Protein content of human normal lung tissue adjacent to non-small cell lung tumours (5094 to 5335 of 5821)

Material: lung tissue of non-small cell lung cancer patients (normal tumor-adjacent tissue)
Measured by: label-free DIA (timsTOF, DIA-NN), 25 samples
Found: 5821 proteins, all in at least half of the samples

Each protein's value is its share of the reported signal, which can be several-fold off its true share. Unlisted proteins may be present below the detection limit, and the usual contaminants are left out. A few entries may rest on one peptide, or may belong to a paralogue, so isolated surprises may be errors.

5094. GTF3C5 (General transcription factor 3C polypeptide 5): 5 ppm, seen in 20 of 25
5095. FZD6 (Frizzled-6): 5 ppm, seen in 23 of 25
5096. ODF2 (Outer dense fiber protein 2): 5 ppm, seen in 24 of 25
5097. MRPS18B (Small ribosomal subunit protein mS40): 5 ppm, seen in 16 of 25
5098. SARM1 (NAD(+) hydrolase SARM1): 5 ppm, seen in 18 of 25
5099. PAM16 (Mitochondrial import inner membrane translocase subunit TIM16): 5 ppm, seen in 16 of 25
5100. AQR (RNA helicase aquarius): 5 ppm, seen in 23 of 25
5101. RRP8 (Ribosomal RNA-processing protein 8): 5 ppm, seen in 19 of 25
5102. MIER1 (Mesoderm induction early response protein 1): 5 ppm, seen in 21 of 25
5103. TRIM14 (Tripartite motif-containing protein 14): 5 ppm, seen in 21 of 25
5104. STAU2 (Double-stranded RNA-binding protein Staufen homolog 2): 5 ppm, seen in 21 of 25
5105. TRIM4 (E3 ubiquitin-protein ligase TRIM4): 5 ppm, seen in 24 of 25
5106. LLGL1 (Lethal(2) giant larvae protein homolog 1): 5 ppm, seen in 22 of 25
5107. SPIN1 (Spindlin-1): 5 ppm, seen in 23 of 25
5108. TOR2A (Torsin-2A): 5 ppm, seen in 19 of 25
5109. GCC1 (GRIP and coiled-coil domain-containing protein 1): 5 ppm, seen in 17 of 25
5110. CD5 (T-cell surface glycoprotein CD5): 4.9 ppm, seen in 15 of 25
5111. OSBPL1A (Oxysterol-binding protein-related protein 1): 4.9 ppm, seen in 22 of 25
5112. SAP130 (Histone deacetylase complex subunit SAP130): 4.9 ppm, seen in 19 of 25
5113. SDE2 (Splicing regulator SDE2): 4.9 ppm, seen in 17 of 25
5114. ALG3 (Dol-P-Man:Man(5)GlcNAc(2)-PP-Dol alpha-1,3-mannosyltransferase): 4.9 ppm, seen in 23 of 25
5115. FAAH (Fatty-acid amide hydrolase 1): 4.9 ppm, seen in 15 of 25
5116. IGF2 (Insulin-like growth factor 2): 4.9 ppm, seen in 20 of 25
5117. HEATR3 (HEAT repeat-containing protein 3): 4.9 ppm, seen in 22 of 25
5118. NF1 (Neurofibromin): 4.9 ppm, seen in 24 of 25
5119. IGHV3-73 (Immunoglobulin heavy variable 3-73): 4.9 ppm, seen in 17 of 25
5120. PRKAB2 (5'-AMP-activated protein kinase subunit beta-2): 4.9 ppm
5121. ADARB1 (Double-stranded RNA-specific editase 1): 4.8 ppm, seen in 24 of 25
5122. SASH3 (SAM and SH3 domain-containing protein 3): 4.8 ppm, seen in 21 of 25
5123. SURF6 (Surfeit locus protein 6): 4.8 ppm, seen in 17 of 25
5124. FBXO4 (F-box only protein 4): 4.8 ppm, seen in 19 of 25
5125. SAMD4B (Protein Smaug homolog 2): 4.8 ppm, seen in 22 of 25
5126. MCAT (Malonyl-CoA-acyl carrier protein transacylase, mitochondrial): 4.8 ppm, seen in 24 of 25
5127. BMS1 (Ribosome biogenesis protein BMS1 homolog): 4.8 ppm, seen in 23 of 25
5128. RNF214 (RING finger protein 214): 4.8 ppm, seen in 20 of 25
5129. FRY (Protein furry homolog): 4.8 ppm, seen in 20 of 25
5130. RNF181 (E3 ubiquitin-protein ligase RNF181): 4.8 ppm, seen in 18 of 25
5131. FPR1 (fMet-Leu-Phe receptor): 4.8 ppm, seen in 17 of 25
5132. NT5DC2 (5'-nucleotidase domain-containing protein 2): 4.8 ppm, seen in 23 of 25
5133. PROC (Vitamin K-dependent protein C): 4.8 ppm, seen in 22 of 25
5134. NFATC2 (Nuclear factor of activated T-cells, cytoplasmic 2): 4.8 ppm, seen in 20 of 25
5135. SMARCA1 (SWI/SNF-related matrix-associated actin-dependent regulator of chromatin subfamily A member 1): 4.8 ppm, seen in 17 of 25
5136. CENPV (Centromere protein V): 4.8 ppm, seen in 22 of 25
5137. LFNG (Beta-1,3-N-acetylglucosaminyltransferase lunatic fringe): 4.7 ppm, seen in 13 of 25
5138. MRPL2 (Large ribosomal subunit protein uL2m): 4.7 ppm, seen in 19 of 25
5139. MT-ATP8 (ATP synthase F(0) complex subunit 8): 4.7 ppm
5140. PYCR1 (Pyrroline-5-carboxylate reductase 1, mitochondrial): 4.7 ppm
5141. LECT2 (Leukocyte cell-derived chemotaxin-2): 4.7 ppm, seen in 17 of 25
5142. POLR1A (DNA-directed RNA polymerase I subunit RPA1): 4.7 ppm, seen in 16 of 25
5143. GPN3 (GPN-loop GTPase 3): 4.7 ppm, seen in 20 of 25
5144. DVL2 (Segment polarity protein dishevelled homolog DVL-2): 4.7 ppm, seen in 23 of 25
5145. C11orf98 (Uncharacterized protein C11orf98): 4.7 ppm, seen in 23 of 25
5146. LYRM2 (LYR motif-containing protein 2): 4.7 ppm, seen in 20 of 25
5147. MOCS3 (Adenylyltransferase and sulfurtransferase MOCS3): 4.7 ppm, seen in 23 of 25
5148. TMEM223 (Transmembrane protein 223): 4.7 ppm, seen in 14 of 25
5149. SPG11 (Spatacsin): 4.7 ppm, seen in 17 of 25
5150. NMRAL1 (NmrA-like family domain-containing protein 1): 4.6 ppm, seen in 16 of 25
5151. INTS10 (Integrator complex subunit 10): 4.6 ppm, seen in 13 of 25
5152. TRAPPC10 (Trafficking protein particle complex subunit 10): 4.6 ppm, seen in 18 of 25
5153. RCC1L (RCC1-like G exchanging factor-like protein): 4.6 ppm, seen in 19 of 25
5154. EXOSC3 (Exosome complex component RRP40): 4.6 ppm, seen in 20 of 25
5155. HRAS/KRAS (GTPase HRas): 4.6 ppm, seen in 17 of 25
5156. RBSN (Rabenosyn-5): 4.6 ppm, seen in 22 of 25
5157. PLAUR (Urokinase plasminogen activator surface receptor): 4.6 ppm, seen in 18 of 25
5158. SUDS3 (Sin3 histone deacetylase corepressor complex component SDS3): 4.6 ppm, seen in 21 of 25
5159. COL21A1 (Collagen alpha-1(XXI) chain): 4.6 ppm, seen in 13 of 25
5160. CDH6 (Cadherin-6): 4.6 ppm, seen in 19 of 25
5161. INTS9 (Integrator complex subunit 9): 4.6 ppm, seen in 15 of 25
5162. SCAF4 (SR-related and CTD-associated factor 4): 4.6 ppm, seen in 21 of 25
5163. MTPAP (Poly(A) RNA polymerase, mitochondrial): 4.6 ppm, seen in 21 of 25
5164. PHKA2 (Phosphorylase b kinase regulatory subunit alpha, liver isoform): 4.6 ppm, seen in 16 of 25
5165. RSF1 (Remodeling and spacing factor 1): 4.6 ppm
5166. TPCN1 (Two pore channel protein 1): 4.6 ppm, seen in 20 of 25
5167. GPRC5C (G-protein coupled receptor family C group 5 member C): 4.6 ppm, seen in 21 of 25
5168. LRRC8C (Volume-regulated anion channel subunit LRRC8C): 4.5 ppm, seen in 19 of 25
5169. LYSMD2 (LysM and putative peptidoglycan-binding domain-containing protein 2): 4.5 ppm, seen in 23 of 25
5170. LPCAT4 (Lysophospholipid acyltransferase LPCAT4): 4.5 ppm, seen in 23 of 25
5171. PRKCZ (Protein kinase C zeta type): 4.5 ppm, seen in 16 of 25
5172. NPR3 (Atrial natriuretic peptide receptor 3): 4.5 ppm, seen in 21 of 25
5173. C8orf33 (UPF0488 protein C8orf33): 4.5 ppm, seen in 23 of 25
5174. KRTCAP2 (Dolichyl-diphosphooligosaccharide--protein glycosyltransferase subunit KCP2): 4.5 ppm, seen in 22 of 25
5175. EXOSC1 (Exosome complex component CSL4): 4.5 ppm
5176. CNOT10 (CCR4-NOT transcription complex subunit 10): 4.5 ppm, seen in 20 of 25
5177. GNE (Bifunctional UDP-N-acetylglucosamine 2-epimerase/N-acetylmannosamine kinase): 4.5 ppm, seen in 22 of 25
5178. MEF2D (Myocyte-specific enhancer factor 2D): 4.5 ppm, seen in 21 of 25
5179. PLOD2 (Procollagen-lysine,2-oxoglutarate 5-dioxygenase 2): 4.5 ppm, seen in 17 of 25
5180. HAX1 (HCLS1-associated protein X-1): 4.5 ppm, seen in 16 of 25
5181. WDR70 (WD repeat-containing protein 70): 4.5 ppm, seen in 19 of 25
5182. CDK13 (Cyclin-dependent kinase 13): 4.5 ppm, seen in 24 of 25
5183. NOTCH3 (Neurogenic locus notch homolog protein 3): 4.5 ppm, seen in 24 of 25
5184. DMXL2 (DmX-like protein 2): 4.5 ppm, seen in 22 of 25
5185. MTMR12 (Myotubularin-related protein 12): 4.4 ppm, seen in 22 of 25
5186. HEXIM1 (Protein HEXIM1): 4.4 ppm, seen in 24 of 25
5187. TDRKH (Tudor and KH domain-containing protein): 4.4 ppm, seen in 19 of 25
5188. CASP10 (Caspase-10): 4.4 ppm, seen in 21 of 25
5189. POLB (DNA polymerase beta): 4.4 ppm, seen in 14 of 25
5190. NAIP (Baculoviral IAP repeat-containing protein 1): 4.4 ppm, seen in 19 of 25
5191. RCOR1 (REST corepressor 1): 4.4 ppm, seen in 17 of 25
5192. ARRDC1 (Arrestin domain-containing protein 1): 4.4 ppm, seen in 13 of 25
5193. UBE2Q1 (Ubiquitin-conjugating enzyme E2 Q1): 4.4 ppm, seen in 21 of 25
5194. MFN1 (Mitofusin-1): 4.4 ppm
5195. MVB12A (Multivesicular body subunit 12A): 4.4 ppm, seen in 17 of 25
5196. NACC1 (Nucleus accumbens-associated protein 1): 4.4 ppm, seen in 23 of 25
5197. STK38L (Serine/threonine-protein kinase 38-like): 4.4 ppm, seen in 18 of 25
5198. MAP3K5 (Mitogen-activated protein kinase kinase kinase 5): 4.4 ppm
5199. FMC1 (Protein FMC1 homolog): 4.4 ppm, seen in 23 of 25
5200. TMF1 (TATA element modulatory factor): 4.4 ppm, seen in 23 of 25
5201. NHSL3 (NHS-like protein 3): 4.4 ppm, seen in 24 of 25
5202. USP16 (Ubiquitin carboxyl-terminal hydrolase 16): 4.4 ppm, seen in 23 of 25
5203. GRK6 (G protein-coupled receptor kinase 6): 4.3 ppm, seen in 19 of 25
5204. NDUFAF3 (NADH dehydrogenase [ubiquinone] 1 alpha subcomplex assembly factor 3): 4.3 ppm, seen in 21 of 25
5205. ARHGAP5 (Rho GTPase-activating protein 5): 4.3 ppm, seen in 15 of 25
5206. TMT1B (Thiol S-methyltransferase TMT1B): 4.3 ppm, seen in 18 of 25
5207. TXLNG (Gamma-taxilin): 4.3 ppm, seen in 19 of 25
5208. PEX5 (Peroxisomal targeting signal 1 receptor): 4.3 ppm, seen in 16 of 25
5209. GGA3 (ADP-ribosylation factor-binding protein GGA3): 4.3 ppm, seen in 20 of 25
5210. TJAP1 (Tight junction-associated protein 1): 4.3 ppm, seen in 23 of 25
5211. SCD (Stearoyl-CoA desaturase): 4.3 ppm, seen in 14 of 25
5212. ADNP (Activity-dependent neuroprotector homeobox protein): 4.3 ppm, seen in 23 of 25
5213. OSTM1 (Osteopetrosis-associated transmembrane protein 1): 4.3 ppm, seen in 17 of 25
5214. DAPK1 (Death-associated protein kinase 1): 4.3 ppm, seen in 18 of 25
5215. CNDP1 (Beta-Ala-His dipeptidase): 4.3 ppm, seen in 14 of 25
5216. DMXL1 (DmX-like protein 1): 4.3 ppm, seen in 19 of 25
5217. MINDY3 (Ubiquitin carboxyl-terminal hydrolase MINDY-3): 4.3 ppm, seen in 13 of 25
5218. MAN2B2 (Epididymis-specific alpha-mannosidase): 4.3 ppm, seen in 23 of 25
5219. TMEM231 (Transmembrane protein 231): 4.2 ppm, seen in 23 of 25
5220. AKAP8L (A-kinase anchor protein 8-like): 4.2 ppm, seen in 24 of 25
5221. RTF2 (Replication termination factor 2): 4.2 ppm, seen in 24 of 25
5222. HMGN5 (High mobility group nucleosome-binding domain-containing protein 5): 4.2 ppm, seen in 20 of 25
5223. PHF14 (PHD finger protein 14): 4.2 ppm, seen in 23 of 25
5224. USP19 (Ubiquitin carboxyl-terminal hydrolase 19): 4.2 ppm, seen in 23 of 25
5225. PIP4P1 (Type 1 phosphatidylinositol 4,5-bisphosphate 4-phosphatase): 4.2 ppm, seen in 15 of 25
5226. LTN1 (E3 ubiquitin-protein ligase listerin): 4.2 ppm
5227. KIFBP (KIF-binding protein): 4.2 ppm, seen in 16 of 25
5228. ALDH1A3 (Retinaldehyde dehydrogenase 3): 4.2 ppm, seen in 23 of 25
5229. MORF4L1 (Mortality factor 4-like protein 1): 4.2 ppm, seen in 19 of 25
5230. MYO5B (Unconventional myosin-Vb): 4.2 ppm, seen in 23 of 25
5231. THAP11 (THAP domain-containing protein 11): 4.2 ppm, seen in 16 of 25
5232. DEPTOR (DEP domain-containing mTOR-interacting protein): 4.2 ppm, seen in 18 of 25
5233. ARHGAP30 (Rho GTPase-activating protein 30): 4.2 ppm, seen in 24 of 25
5234. CLDN7 (Claudin-7): 4.2 ppm, seen in 18 of 25
5235. HEATR5B (HEAT repeat-containing protein 5B): 4.2 ppm
5236. RSRC2 (Arginine/serine-rich coiled-coil protein 2): 4.1 ppm, seen in 24 of 25
5237. BYSL (Bystin): 4.1 ppm, seen in 22 of 25
5238. VIRMA (Protein virilizer homolog): 4.1 ppm
5239. TAPT1 (Transmembrane anterior posterior transformation protein 1 homolog): 4.1 ppm, seen in 24 of 25
5240. ARFGEF3 (Brefeldin A-inhibited guanine nucleotide-exchange protein 3): 4.1 ppm, seen in 24 of 25
5241. ISY1 (Pre-mRNA-splicing factor ISY1 homolog): 4.1 ppm
5242. XIAP (E3 ubiquitin-protein ligase XIAP): 4.1 ppm, seen in 20 of 25
5243. WAPL (Wings apart-like protein homolog): 4.1 ppm, seen in 23 of 25
5244. RTKN (Rhotekin): 4.1 ppm, seen in 23 of 25
5245. THTPA (Thiamine-triphosphatase): 4.1 ppm, seen in 16 of 25
5246. SLC37A4 (Glucose-6-phosphate exchanger SLC37A4): 4.1 ppm, seen in 17 of 25
5247. NCAM1 (Neural cell adhesion molecule 1): 4.1 ppm, seen in 19 of 25
5248. NADK (NAD kinase): 4.1 ppm, seen in 19 of 25
5249. CWC27 (Spliceosome-associated protein CWC27 homolog): 4.1 ppm, seen in 18 of 25
5250. KRR1 (KRR1 small subunit processome component homolog): 4.1 ppm, seen in 16 of 25
5251. RRP1 (Ribosomal RNA processing protein 1 homolog A): 4.1 ppm, seen in 18 of 25
5252. LOX (Protein-lysine 6-oxidase): 4.1 ppm, seen in 14 of 25
5253. RASA4 (Ras GTPase-activating protein 4): 4.1 ppm, seen in 19 of 25
5254. KPNA2 (Importin subunit alpha-1): 4.1 ppm, seen in 18 of 25
5255. UTP14A (U3 small nucleolar RNA-associated protein 14 homolog A): 4.1 ppm, seen in 22 of 25
5256. CDC27 (Cell division cycle protein 27 homolog): 4.1 ppm, seen in 17 of 25
5257. SLC1A4 (Neutral amino acid transporter A): 4 ppm, seen in 13 of 25
5258. GTF2F1 (General transcription factor IIF subunit 1): 4 ppm, seen in 22 of 25
5259. GALNT12 (Polypeptide N-acetylgalactosaminyltransferase 12): 4 ppm, seen in 13 of 25
5260. RNASEL (2-5A-dependent ribonuclease): 4 ppm
5261. ITPRIP (Inositol 1,4,5-trisphosphate receptor-interacting protein): 4 ppm, seen in 18 of 25
5262. ARVCF (Splicing regulator ARVCF): 4 ppm, seen in 18 of 25
5263. CDKAL1 (Threonylcarbamoyladenosine tRNA methylthiotransferase): 4 ppm, seen in 16 of 25
5264. IPO11 (Importin-11): 4 ppm, seen in 23 of 25
5265. NBEAL1 (Neurobeachin-like protein 1): 4 ppm, seen in 23 of 25
5266. DGAT1 (Diacylglycerol O-acyltransferase 1): 4 ppm, seen in 23 of 25
5267. MDC1 (Mediator of DNA damage checkpoint protein 1): 4 ppm, seen in 24 of 25
5268. STK11IP (Serine/threonine-protein kinase 11-interacting protein): 4 ppm, seen in 23 of 25
5269. IFT22 (Intraflagellar transport protein 22 homolog): 4 ppm, seen in 21 of 25
5270. GTF3C4 (General transcription factor 3C polypeptide 4): 4 ppm, seen in 17 of 25
5271. MTHFR (Methylenetetrahydrofolate reductase (NADPH)): 4 ppm, seen in 21 of 25
5272. PISD (Phosphatidylserine decarboxylase proenzyme, mitochondrial): 4 ppm, seen in 20 of 25
5273. ARMCX2 (Armadillo repeat-containing X-linked protein 2): 4 ppm, seen in 20 of 25
5274. FAM120B (Constitutive coactivator of peroxisome proliferator-activated receptor gamma): 4 ppm, seen in 16 of 25
5275. NOTCH2 (Neurogenic locus notch homolog protein 2): 3.9 ppm, seen in 22 of 25
5276. PPP2R1B (Serine/threonine-protein phosphatase 2A 65 kDa regulatory subunit A beta isoform): 3.9 ppm, seen in 21 of 25
5277. GLE1 (mRNA export factor GLE1): 3.9 ppm, seen in 18 of 25
5278. PARL (Presenilin-associated rhomboid-like protein, mitochondrial): 3.9 ppm, seen in 14 of 25
5279. RINT1 (RAD50-interacting protein 1): 3.9 ppm, seen in 21 of 25
5280. CDKN2C (Cyclin-dependent kinase 4 inhibitor C): 3.9 ppm, seen in 23 of 25
5281. GRAP2 (GRB2-related adapter protein 2): 3.9 ppm, seen in 19 of 25
5282. NTMT1 (N-terminal Xaa-Pro-Lys N-methyltransferase 1): 3.9 ppm, seen in 17 of 25
5283. GGCX (Vitamin K-dependent gamma-carboxylase): 3.9 ppm, seen in 16 of 25
5284. DNTTIP2 (Deoxynucleotidyltransferase terminal-interacting protein 2): 3.9 ppm, seen in 24 of 25
5285. MBD3 (Methyl-CpG-binding domain protein 3): 3.9 ppm, seen in 19 of 25
5286. MED20 (Mediator of RNA polymerase II transcription subunit 20): 3.9 ppm, seen in 18 of 25
5287. AGFG2 (Arf-GAP domain and FG repeat-containing protein 2): 3.9 ppm, seen in 22 of 25
5288. RGPD3/RGPD4 (RanBP2-like and GRIP domain-containing protein 3): 3.9 ppm, seen in 18 of 25
5289. SLC27A2 (Long-chain fatty acid transport protein 2): 3.9 ppm, seen in 19 of 25
5290. RCL1 (RNA 3'-terminal phosphate cyclase-like protein): 3.9 ppm, seen in 19 of 25
5291. ARMC6 (Armadillo repeat-containing protein 6): 3.9 ppm, seen in 20 of 25
5292. DENND1C (DENN domain-containing protein 1C): 3.9 ppm, seen in 20 of 25
5293. HOMER3 (Homer protein homolog 3): 3.9 ppm, seen in 22 of 25
5294. SLC25A35 (Solute carrier family 25 member 35): 3.9 ppm, seen in 22 of 25
5295. FAM210B (Protein FAM210B, mitochondrial): 3.9 ppm, seen in 17 of 25
5296. ZC3HC1 (Zinc finger C3HC-type protein 1): 3.9 ppm, seen in 21 of 25
5297. EDC3 (Enhancer of mRNA-decapping protein 3): 3.8 ppm, seen in 20 of 25
5298. TPBG (Trophoblast glycoprotein): 3.8 ppm, seen in 20 of 25
5299. SMAP (Small acidic protein): 3.8 ppm, seen in 22 of 25
5300. ZNF622 (Cytoplasmic 60S subunit biogenesis factor ZNF622): 3.8 ppm, seen in 21 of 25
5301. MINPP1 (Multiple inositol polyphosphate phosphatase 1): 3.8 ppm, seen in 18 of 25
5302. CCDC88B (Coiled-coil domain-containing protein 88B): 3.8 ppm, seen in 19 of 25
5303. SMPDL3B (Acid sphingomyelinase-like phosphodiesterase 3b): 3.8 ppm, seen in 18 of 25
5304. UBQLN1 (Ubiquilin-1): 3.8 ppm, seen in 19 of 25
5305. DOK1 (Docking protein 1): 3.8 ppm, seen in 17 of 25
5306. RANBP9 (Ran-binding protein 9): 3.8 ppm, seen in 16 of 25
5307. MRPS21 (Small ribosomal subunit protein bS21m): 3.8 ppm, seen in 19 of 25
5308. RB1 (Retinoblastoma-associated protein): 3.8 ppm, seen in 18 of 25
5309. MRPS14 (Small ribosomal subunit protein uS14m): 3.8 ppm, seen in 24 of 25
5310. UNC13B (Protein unc-13 homolog B): 3.8 ppm, seen in 17 of 25
5311. ZNF706 (Zinc finger protein 706): 3.8 ppm, seen in 18 of 25
5312. NHEJ1 (Non-homologous end-joining factor 1): 3.8 ppm, seen in 17 of 25
5313. OSBPL3 (Oxysterol-binding protein-related protein 3): 3.8 ppm, seen in 18 of 25
5314. UTP18 (U3 small nucleolar RNA-associated protein 18 homolog): 3.8 ppm, seen in 17 of 25
5315. COMP (Cartilage oligomeric matrix protein): 3.8 ppm, seen in 21 of 25
5316. DAP (Death-associated protein 1): 3.8 ppm, seen in 18 of 25
5317. RAP1GAP (Rap1 GTPase-activating protein 1): 3.8 ppm, seen in 21 of 25
5318. PAK1IP1 (p21-activated protein kinase-interacting protein 1): 3.8 ppm, seen in 17 of 25
5319. FAR1 (Fatty acyl-CoA reductase 1): 3.7 ppm, seen in 19 of 25
5320. DHX8 (ATP-dependent RNA helicase DHX8): 3.7 ppm, seen in 17 of 25
5321. SH2D4A (SH2 domain-containing protein 4A): 3.7 ppm
5322. CAMSAP2 (Calmodulin-regulated spectrin-associated protein 2): 3.7 ppm, seen in 18 of 25
5323. MICU2 (Calcium uptake protein 2, mitochondrial): 3.7 ppm, seen in 18 of 25
5324. ACSM4 (Acyl-coenzyme A synthetase ACSM4, mitochondrial): 3.7 ppm, seen in 16 of 25
5325. JUND (Transcription factor JunD): 3.7 ppm, seen in 22 of 25
5326. ZBTB20 (Zinc finger and BTB domain-containing protein 20): 3.7 ppm
5327. IGKV1-16 (Immunoglobulin kappa variable 1-16): 3.7 ppm, seen in 21 of 25
5328. WDFY3 (WD repeat and FYVE domain-containing protein 3): 3.7 ppm, seen in 21 of 25
5329. YOD1 (Ubiquitin thioesterase OTU1): 3.7 ppm, seen in 14 of 25
5330. LILRB1 (Leukocyte immunoglobulin-like receptor subfamily B member 1): 3.7 ppm, seen in 17 of 25
5331. DEGS1 (Sphingolipid delta(4)-desaturase DES1): 3.7 ppm, seen in 15 of 25
5332. FILIP1L (Filamin A-interacting protein 1-like): 3.7 ppm, seen in 22 of 25
5333. POLR2J/POLR2J2/POLR2J3 (DNA-directed RNA polymerase II subunit RPB11-a): 3.7 ppm, seen in 18 of 25
5334. GLCE (D-glucuronyl C5-epimerase): 3.7 ppm, seen in 17 of 25
5335. PIP4K2B (Phosphatidylinositol 5-phosphate 4-kinase type-2 beta): 3.7 ppm